## SM 42:3;2O

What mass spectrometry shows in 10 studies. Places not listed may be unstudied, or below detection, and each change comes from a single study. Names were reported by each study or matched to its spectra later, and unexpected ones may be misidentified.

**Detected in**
* liver (Mus musculus); 2 studies
* HCT116 cells (Homo sapiens); 1 study
* A549 cells (Homo sapiens); 1 study
* A549 cells (Homo sapiens with Rickettsia parkeri); 1 study
* MIA PaCa-2 cells (Homo sapiens); 1 study
* PANC-1 cells (Homo sapiens); 1 study
* adipose tissue (Mus musculus); 1 study
* heart (Mus musculus); 1 study
* lung (Mus musculus); 1 study

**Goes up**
* serum of adult mice | whole-body Gclc knockout vs wild type, both tamoxifen-treated | 1.8× (n=4)
* urine of adult human donors | diabetic kidney disease vs healthy control | 1.6× (n=15)

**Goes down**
* plasma of female mice with experimental autoimmune encephalomyelitis | lauric acid-rich diet vs normal chow, both with vehicle | 2.5× (n=9)